== Dmel\CG17032 (RE41485p), Drosophila melanogaster ==

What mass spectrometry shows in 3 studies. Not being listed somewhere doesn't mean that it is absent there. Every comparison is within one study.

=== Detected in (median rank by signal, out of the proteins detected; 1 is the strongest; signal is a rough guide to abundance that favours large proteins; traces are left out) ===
• prepupa [no. 1300 of 6900 (1 study)]
• larva [no. 1900 of 5100 (2 studies, 1800 to 1900)]

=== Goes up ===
• POLγ exonuclease-deficient mtDNA mutator vs tamas wild-type control [fat body of third instar Drosophila melanogaster larvae]: 2.3x (n=4)
• salm knockdown vs wild type [indirect flight muscles of adult Drosophila melanogaster]: 1.8x (n=2)